**26S proteasome regulatory subunit 10B (psmc6.L) in Xenopus laevis [A0A1L8F9T2]**

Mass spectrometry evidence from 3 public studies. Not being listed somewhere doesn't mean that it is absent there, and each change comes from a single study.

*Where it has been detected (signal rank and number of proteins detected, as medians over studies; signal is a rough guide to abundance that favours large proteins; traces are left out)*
animal cap blastomeres  no. 360 of 740 (1 study)
oocytes  no. 3500 of 5100 (1 study)

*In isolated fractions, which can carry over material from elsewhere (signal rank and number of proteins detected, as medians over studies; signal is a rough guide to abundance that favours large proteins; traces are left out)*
egg extract, sucrose gradient fraction  no. 160 of 2000 (1 study)